pepE, Peptidase E in Escherichia coli [P0A7C6]

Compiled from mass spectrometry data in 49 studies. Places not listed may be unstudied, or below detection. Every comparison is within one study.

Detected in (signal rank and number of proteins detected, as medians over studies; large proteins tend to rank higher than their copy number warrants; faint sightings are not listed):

- cultured cells (Escherichia coli with Eggerthella lenta); #430 of 1300 (1 study)
- adhered cells; #440 of 1000 (1 study)
- cultured cells; #690 of 1900 (41 studies, middle half 530 to 900)
- biofilm; #840 of 2100 (2 studies, 800 to 880)
- cultured cells (Escherichia coli with Escherichia phage hildybeyeler); #1100 of 2400 (1 study)
- cultured cells (Escherichia coli with Escherichia virus T7); #1800 of 2700 (1 study)

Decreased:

- L31 deletion vs wild type — Escherichia coli K-12 MG1655 cells — 2.1x (n=3)
- dnaKJ deletion vs wild type — Escherichia coli MG1655 cells grown in LB — 1.6x (n=2)
- CP4-57 prophage deletion vs wild type, mid-log in LB — Escherichia coli BW25113 cultures — 1.5x (n=3)
- CP4-57 prophage deletion vs wild type, both with pMW118 vector — Escherichia coli BW25113 cultures carrying the pMW118 vector — 2.1x (n=3)
- CP4-57 prophage deletion vs wild type, mid-log in LB — Escherichia coli MG1655 cultures — 1.5x (n=3)
- editing-deficient IleRS vs wild-type IleRS, both with clpB deletion and norvaline added — Escherichia coli K-12 cells — 1.6x (n=4)
- valine added vs no addition, editing-deficient IleRS with clpB deletion — Escherichia coli K-12 cells — 1.7x (n=4)
- norvaline added vs no addition, editing-deficient IleRS with clpB deletion — Escherichia coli K-12 cells — 2x (n=4)
- valine added vs no addition, editing-deficient IleRS — Escherichia coli K-12 cells — 1.5x (n=4)
- norvaline added vs no addition, editing-deficient IleRS — Escherichia coli K-12 cells — 1.9x (n=4)
- nanopillar surface NW-850-5 vs smooth titanium control surface — Escherichia coli K12 cells recovered from titanium discs after 24 h — 1.7x (n=3)
- aerobic vs anaerobic growth, wild type — uropathogenic Escherichia coli CFT073 cells grown in MOPS glucose minimal medium — 9.3x (n=3)
- fur deletion vs wild type, aerobic growth — Escherichia coli K-12 MG1655 cells grown in MOPS glucose minimal medium — 2x (n=3)
- aerobic vs anaerobic growth, wild type — Escherichia coli K-12 MG1655 cells grown in MOPS glucose minimal medium — 17x (n=3)
- 90 min outgrowth vs stationary phase (0 min) — Escherichia coli K-12 cells growing in LB — 58x (n=2)
- nitroxoline-resistant mutant M10 vs wild type — Escherichia coli ATCC 25922 grown to early stationary phase in Mueller-Hinton broth — 2.3x (n=4)
- recA deletion vs wild type, both treated with ciprofloxacin — Escherichia coli ATCC 25922 cultures in LB medium — 1.8x (n=6)
- recA deletion vs wild type, both treated with ciprofloxacin — Escherichia coli clinical isolate FI14 cultures in LB medium — 2.6x (n=6)
- 2,2'-dipyridyl (iron chelation) vs no chelator, in tusA deletion — Escherichia coli BW25113 cells grown anaerobically in LB with nitrate — 2x (n=3)
- Resc4 expression vs natural metC expression — soluble fraction of E. coli delta metC cells grown in minimal medium to stationary phase — 2.3x (n=3)

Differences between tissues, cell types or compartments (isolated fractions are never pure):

- Tris/Triton X-100-soluble fraction vs Tris-soluble fraction — Escherichia coli K-12 MG1655 cells grown in LB to early stationary phase — quantified only in Tris-soluble (n=3)